# Nfya (Nuclear transcription factor Y subunit alpha), Rattus norvegicus [P18576]

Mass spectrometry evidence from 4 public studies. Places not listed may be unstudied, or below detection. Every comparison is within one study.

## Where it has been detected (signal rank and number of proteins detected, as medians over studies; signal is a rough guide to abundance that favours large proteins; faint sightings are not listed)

• bone marrow mesenchymal stromal cells: rank 2900 of 7300 (1 study)
• INS-1E cells: rank 4700 of 10000 (1 study)

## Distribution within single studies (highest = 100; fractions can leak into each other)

• fractions of INS-1E cells: nucleus 100, cytoplasm 41, whole 39, membranes 22

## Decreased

• 3 h after oleic acid vs before treatment — lung tissue of rats — 2x (n=3)
• iE-DAP with CDX vs iE-DAP alone — rat alveolar macrophage NR8383 cells — quantified only in iE-DAP (n=4)

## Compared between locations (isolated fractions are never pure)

• membrane fraction vs total lysate — Rattus norvegicus INS-1E cells — 2.1x lower (n=3)
• nucleus vs total lysate — Rattus norvegicus INS-1E cells — 2.1x higher (n=3)